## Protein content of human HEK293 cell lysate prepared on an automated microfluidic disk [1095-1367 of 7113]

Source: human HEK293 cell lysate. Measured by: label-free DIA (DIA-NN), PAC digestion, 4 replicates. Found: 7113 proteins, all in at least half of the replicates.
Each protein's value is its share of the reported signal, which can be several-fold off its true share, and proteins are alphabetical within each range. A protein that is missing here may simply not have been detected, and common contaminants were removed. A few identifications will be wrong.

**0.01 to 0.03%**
- Alpha-aminoadipic semialdehyde synthase, mitochondrial (AASS)
- ATP-binding cassette sub-family B member 10, mitochondrial (ABCB10)
- ATP-binding cassette sub-family F member 2 (ABCF2)
- Acetyl-CoA acetyltransferase, cytosolic (ACAT2)
- Actin-like protein 6A (ACTL6A)
- Actin-related protein 3 (ACTR3)
- Adipose-secreted signaling protein (ADISSP)
- Activity-dependent neuroprotector homeobox protein (ADNP)
- Acylglycerol kinase, mitochondrial (AGK)
- Aminoacyl tRNA synthase complex-interacting multifunctional protein 2 (AIMP2)
- Adenylate kinase 4, mitochondrial (AK4)
- Aflatoxin B1 aldehyde reductase member 2 (AKR7A2)
- AMP deaminase 2 (AMPD2)
- AP-1 complex subunit beta-1 (AP1B1)
- AP-2 complex subunit sigma (AP2S1)
- Arginine and glutamate-rich protein 1 (ARGLU1)
- ADP-ribosylation factor-like protein 8A (ARL8A)
- Actin-related protein 2/3 complex subunit 3 (ARPC3)
- Actin-related protein 2/3 complex subunit 5 (ARPC5)
- Histone-lysine N-methyltransferase ASH1L (ASH1L)
- Argininosuccinate synthase (ASS1)
- Sodium/potassium-transporting ATPase subunit beta-3 (ATP1B3)
- ATP synthase peripheral stalk subunit b, mitochondrial (ATP5PB)
- Large proline-rich protein BAG6 (BAG6)
- Ribosome biogenesis protein BRX1 homolog (BRIX1)
- eIF5-mimic protein 1 (BZW2)
- Uncharacterized protein C11orf98 (C11orf98)
- UPF0488 protein C8orf33 (C8orf33)
- Peripheral plasma membrane protein CASK (CASK)
- Chromobox protein homolog 5 (CBX5)
- Parafibromin (CDC73)
- Calcium homeostasis endoplasmic reticulum protein (CHERP)
- Charged multivesicular body protein 1a (CHMP1A)
- Charged multivesicular body protein 4b (CHMP4B)
- Cytoskeleton-associated protein 4 (CKAP4)
- Mitochondrial disaggregase (CLPB)
- ATP-dependent Clp protease proteolytic subunit, mitochondrial (CLPP)
- COX assembly mitochondrial protein homolog (CMC1)
- COP9 signalosome complex subunit 4 (COPS4)
- Cytochrome c oxidase subunit 5A, mitochondrial (COX5A)
- Cytochrome c oxidase subunit 7C, mitochondrial (COX7C)
- Copine-1 (CPNE1)
- Copine-3 (CPNE3)
- Oxygen-dependent coproporphyrinogen-III oxidase, mitochondrial (CPOX)
- Tyrosine-protein kinase CSK (CSK)
- Casein kinase II subunit alpha (CSNK2A1)
- Cleavage stimulation factor subunit 2 (CSTF2)
- CTP synthase 1 (CTPS1)
- Cullin-4B (CUL4B)
- Cytochrome c1, heme protein, mitochondrial (CYC1)
- Drebrin-like protein (DBNL)
- DDB1- and CUL4-associated factor 1 (DCAF1)
- Dynactin subunit 2 (DCTN2)
- Probable ATP-dependent RNA helicase DDX27 (DDX27)
- ATP-dependent RNA helicase DDX42 (DDX42)
- Probable ATP-dependent RNA helicase DDX46 (DDX46)
- 7-dehydrocholesterol reductase (DHCR7)
- Disco-interacting protein 2 homolog A (DIP2A)
- Dihydrolipoyllysine-residue succinyltransferase component of 2-oxoglutarate dehydrogenase complex, mitochondrial (DLST)
- DnaJ homolog subfamily A member 3, mitochondrial (DNAJA3)
- DnaJ homolog subfamily B member 11 (DNAJB11)
- Desmoglein-2 (DSG2)
- Cytoplasmic dynein 1 light intermediate chain 1 (DYNC1LI1)
- Eukaryotic translation initiation factor 2A (EIF2A)
- Translation initiation factor eIF2B subunit alpha (EIF2B1)
- Eukaryotic translation initiation factor 3 subunit K (EIF3K)
- Eukaryotic translation initiation factor 4 gamma 3 (EIF4G3)
- Eukaryotic translation initiation factor 6 (EIF6)
- ELMO domain-containing protein 2 (ELMOD2)
- Elongin-C (ELOC)
- Ribosomal RNA small subunit methyltransferase NEP1 (EMG1)
- ERO1-like protein alpha (ERO1A)
- 40-kDa huntingtin-associated protein (F8A1)
- FAS-associated factor 1 (FAF1)
- FAS-associated factor 2 (FAF2)
- Four and a half LIM domains protein 1 (FHL1)
- Peptidyl-prolyl cis-trans isomerase FKBP10 (FKBP10)
- Peptidyl-prolyl cis-trans isomerase FKBP2 (FKBP2)
- Peptidyl-prolyl cis-trans isomerase FKBP8 (FKBP8)
- pre-rRNA 2'-O-ribose RNA methyltransferase FTSJ3 (FTSJ3)
- Frataxin, mitochondrial (FXN)
- RNA-binding protein FXR2 (FXR2)
- GTPase-activating protein and VPS9 domain-containing protein 1 (GAPVD1)
- H/ACA ribonucleoprotein complex subunit 1 (GAR1)
- Stalled ribosome sensor GCN1 (GCN1)
- Elongation factor G, mitochondrial (GFM1)
- Glutaminase kidney isoform, mitochondrial (GLS)
- Mannose-1-phosphate guanylyltransferase catalytic subunit beta (GMPPB)
- Guanine nucleotide-binding protein-like 3 (GNL3)
- Golgi integral membrane protein 4 (GOLIM4)
- COP9 signalosome complex subunit 1 (GPS1)
- Glutamate-rich WD repeat-containing protein 1 (GRWD1)
- Glutathione synthetase (GSS)
- Very-long-chain (3R)-3-hydroxyacyl-CoA dehydratase 3 (HACD3)
- 5'-deoxynucleotidase HDDC2 (HDDC2)
- Haloacid dehalogenase-like hydrolase domain-containing 5 (HDHD5)
- 3-hydroxyisobutyrate dehydrogenase, mitochondrial (HIBADH)
- HLA class I histocompatibility antigen, C alpha chain (HLA-C)
- High mobility group nucleosome-binding domain-containing protein 5 (HMGN5)
- Heterogeneous nuclear ribonucleoprotein A3 (HNRNPA3)
- Heterogeneous nuclear ribonucleoprotein H2 (HNRNPH2)
- Heterochromatin protein 1-binding protein 3 (HP1BP3)
- Very-long-chain 3-oxoacyl-CoA reductase (HSD17B12)
- Peroxisomal multifunctional enzyme type 2 (HSD17B4)
- Isocitrate dehydrogenase [NADP] cytoplasmic (IDH1)
- Intraflagellar transport protein 27 homolog (IFT27)
- Inverted formin-2 (INF2)
- Integrin beta-1 (ITGB1)
- Jupiter microtubule associated homolog 1 (JPT1)
- Lysine--tRNA ligase (KARS1)
- Kinesin-1 heavy chain (KIF5B)
- Importin subunit alpha-5 (KPNA1)
- Importin subunit alpha-7 (KPNA6)
- KRR1 small subunit processome component homolog (KRR1)
- Lysosome-associated membrane glycoprotein 1 (LAMP1)
- Glutathione S-transferase LANCL1 (LANCL1)
- Lon protease homolog, mitochondrial (LONP1)
- Leucine-rich repeat-containing protein 1 (LRRC1)
- U6 snRNA-associated Sm-like protein LSm4 (LSM4)
- U6 snRNA-associated Sm-like protein LSm6 (LSM6)
- Leukotriene A-4 hydrolase (LTA4H)
- Dual specificity mitogen-activated protein kinase kinase 2 (MAP2K2)
- Mini-chromosome maintenance complex-binding protein (MCMBP)
- Methyl-CpG-binding protein 2 (MECP2)
- MOB kinase activator 1B (MOB1B)
- Mortality factor 4-like protein 2 (MORF4L2)
- Large ribosomal subunit protein bL19m (MRPL19)
- Large ribosomal subunit protein mL37 (MRPL37)
- Large ribosomal subunit protein mL38 (MRPL38)
- Large ribosomal subunit protein mL45 (MRPL45)
- Large ribosomal subunit protein mL54 (MRPL54)
- Large ribosomal subunit protein mL66 (MRPS18A)
- Small ribosomal subunit protein mS34 (MRPS34)
- mRNA turnover protein 4 homolog (MRTO4)
- DNA mismatch repair protein Msh2 (MSH2)
- Metastasis-associated protein MTA1 (MTA1)
- S-methyl-5'-thioadenosine phosphorylase (MTAP)
- Mitochondrial carrier homolog 2 (MTCH2)
- Exosome RNA helicase MTR4 (MTREX)
- N-alpha-acetyltransferase 15, NatA auxiliary subunit (NAA15)
- NEDD8-activating enzyme E1 regulatory subunit (NAE1)
- Nuclear cap-binding protein subunit 1 (NCBP1)
- Nck-associated protein 1 (NCKAP1)
- Nuclear receptor coactivator 5 (NCOA5)
- Protein NDRG1 (NDRG1)
- NADH dehydrogenase [ubiquinone] 1 alpha subcomplex subunit 13 (NDUFA13)
- Cytochrome c oxidase subunit NDUFA4 (NDUFA4)
- NADH dehydrogenase [ubiquinone] 1 alpha subcomplex subunit 5 (NDUFA5)
- NADH-ubiquinone oxidoreductase 75 kDa subunit, mitochondrial (NDUFS1)
- NADH dehydrogenase [ubiquinone] iron-sulfur protein 3, mitochondrial (NDUFS3)
- NADH dehydrogenase [ubiquinone] iron-sulfur protein 5 (NDUFS5)
- Na(+)/H(+) exchange regulatory cofactor NHE-RF1 (NHERF1)
- Nucleolar complex protein 2 homolog (NOC2L)
- Nucleolar protein 16 (NOP16)
- RNA cytosine C(5)-methyltransferase NSUN2 (NSUN2)
- Cancer-related nucleoside-triphosphatase (NTPCR)
- Nuclear pore complex protein Nup160 (NUP160)
- Nuclear pore complex protein Nup205 (NUP205)
- Platelet-activating factor acetylhydrolase IB subunit beta (PAFAH1B1)
- Serine/threonine-protein kinase PAK 2 (PAK2)
- PAX3- and PAX7-binding protein 1 (PAXBP1)
- PCI domain-containing protein 2 (PCID2)
- Programmed cell death protein 4 (PDCD4)
- Pyridoxal kinase (PDXK)
- Prefoldin subunit 5 (PFDN5)
- ATP-dependent 6-phosphofructokinase, platelet type (PFKP)
- Geranylgeranyl transferase type-1 subunit beta (PGGT1B)
- Phosphopentomutase (PGM2)
- Polycystin-2 (PKD2)
- Serine/threonine-protein kinase N2 (PKN2)
- 1-phosphatidylinositol 4,5-bisphosphate phosphodiesterase gamma-1 (PLCG1)
- Perilipin-3 (PLIN3)
- Plexin-B2 (PLXNB2)
- Xaa-Arg dipeptidase (PM20D2)
- Mitochondrial-processing peptidase subunit beta (PMPCB)
- Polyribonucleotide nucleotidyltransferase 1, mitochondrial (PNPT1)
- Amidophosphoribosyltransferase (PPAT)
- Peptidyl-prolyl cis-trans isomerase D (PPID)
- Peptidyl-prolyl cis-trans isomerase H (PPIH)
- Inositol hexakisphosphate and diphosphoinositol-pentakisphosphate kinase 2 (PPIP5K2)
- Protein phosphatase 1 regulatory subunit 12A (PPP1R12A)
- Palmitoyl-protein thioesterase 1 (PPT1)
- Protein arginine N-methyltransferase 1 (PRMT1)
- U4/U6 small nuclear ribonucleoprotein Prp3 (PRPF3)
- Pre-mRNA-processing factor 40 homolog A (PRPF40A)
- Pre-mRNA-processing factor 6 (PRPF6)
- Ribose-phosphate pyrophosphokinase 1 (PRPS1)
- Protein PRRC2A (PRRC2A)
- 26S proteasome non-ATPase regulatory subunit 10 (PSMD10)
- 26S proteasome non-ATPase regulatory subunit 4 (PSMD4)
- Proteasome activator complex subunit 1 (PSME1)
- Paraspeckle component 1 (PSPC1)
- Ras-related protein Rab-13 (RAB13)
- Ras-related protein Rab-2A (RAB2A)
- Ras-related protein Rab-6A (RAB6A)
- UV excision repair protein RAD23 homolog A (RAD23A)
- Ribonucleoprotein PTB-binding 1 (RAVER1)
- RNA-binding protein 10 (RBM10)
- RNA-binding protein 6 (RBM6)
- Replication factor C subunit 2 (RFC2)
- Replication factor C subunit 4 (RFC4)
- Replication factor C subunit 5 (RFC5)
- Replication protein A 32 kDa subunit (RPA2)
- Replication protein A 14 kDa subunit (RPA3)
- Ribosome production factor 1 (RPF1)
- Ribosomal protein uL30-like (RPL7L1)
- Ribosomal protein S6 kinase alpha-1 (RPS6KA1)
- Ribosomal RNA processing protein 1 homolog A (RRP1)
- Lysine-specific demethylase RSBN1L (RSBN1L)
- Reticulon-3 (RTN3)
- Protein S100-A13 (S100A13)
- Secretory carrier-associated membrane protein 3 (SCAMP3)
- Succinate dehydrogenase [ubiquinone] flavoprotein subunit, mitochondrial (SDHA)
- Vesicle-trafficking protein SEC22b (SEC22B)
- Protein transport protein Sec61 subunit alpha isoform 1 (SEC61A1)
- SH3 domain-binding glutamic acid-rich-like protein 3 (SH3BGRL3)
- Superkiller complex protein 8 (SKIC8)
- S-phase kinase-associated protein 1 (SKP1)
- SWI/SNF-related matrix-associated actin-dependent regulator of chromatin subfamily D member 2 (SMARCD2)
- WD40 repeat-containing protein SMU1 (SMU1)
- Synaptosomal-associated protein 29 (SNAP29)
- Alpha-synuclein (SNCA)
- Signal recognition particle subunit SRP68 (SRP68)
- Double-stranded RNA-binding protein Staufen homolog 1 (STAU1)
- STING ER exit protein (STEEP1)
- E3 ubiquitin-protein ligase CHIP (STUB1)
- Inactive C-alpha-formylglycine-generating enzyme 2 (SUMF2)
- TBC1 domain family member 4 (TBC1D4)
- Testin (TES)
- Mitochondrial import inner membrane translocase subunit TIM44 (TIMM44)
- TIP41-like protein (TIPRL)
- Transmembrane protein 209 (TMEM209)
- Mitochondrial import receptor subunit TOM5 homolog (TOMM5)
- Nucleoprotein TPR (TPR)
- Transformer-2 protein homolog alpha (TRA2A)
- Multifunctional methyltransferase subunit TRM112-like protein (TRMT112)
- Pre-rRNA-processing protein TSR1 homolog (TSR1)
- Tetratricopeptide repeat protein 1 (TTC1)
- Alpha-taxilin (TXLNA)
- Ubiquitin-associated protein 2-like (UBAP2L)
- Ubiquitin-conjugating enzyme E2 J1 (UBE2J1)
- (E3-independent) E2 ubiquitin-conjugating enzyme (UBE2O)
- Ubiquitin domain-containing protein UBFD1 (UBFD1)
- Ubiquilin-2 (UBQLN2)
- Ubiquitin recognition factor in ER-associated degradation protein 1 (UFD1)
- E3 UFM1-protein ligase 1 (UFL1)
- Regulator of nonsense transcripts 1 (UPF1)
- Cytochrome b-c1 complex subunit 7 (UQCRB)
- Cytochrome b-c1 complex subunit 8 (UQCRQ)
- Ubiquitin carboxyl-terminal hydrolase 10 (USP10)
- Ubiquitin carboxyl-terminal hydrolase 39 (USP39)
- Ubiquitin carboxyl-terminal hydrolase 7 (USP7)
- U3 small nucleolar RNA-associated protein 25 homolog (UTP25)
- Vesicle-associated membrane protein-associated protein A (VAPA)
- Vesicle-associated membrane protein-associated protein B/C (VAPB)
- Prefoldin subunit 3 (VBP1)
- Non-selective voltage-gated ion channel VDAC3 (VDAC3)
- Vacuolar protein sorting-associated protein 26A (VPS26A)
- Vacuolar protein sorting-associated protein 4B (VPS4B)
- WW domain-binding protein 11 (WBP11)
- WW domain-binding protein 2 (WBP2)
- WD repeat-containing protein 43 (WDR43)
- 5'-3' exoribonuclease 1 (XRN1)
- YTH domain-containing family protein 3 (YTHDF3)
- Zinc finger CCCH domain-containing protein 14 (ZC3H14)
- Zinc finger protein 629 (ZNF629)
- Protein ZNRD2 (ZNRD2)

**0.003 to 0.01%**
- Actin-related protein 2/3 complex subunit 1A (ARPC1A)
- V-type proton ATPase subunit E 1 (ATP6V1E1)
- Probable ATP-dependent RNA helicase DDX47 (DDX47)
- Erlin-2 (ERLIN2)
- OCIA domain-containing protein 1 (OCIAD1)
- Small COPII coat GTPase SAR1A (SAR1A)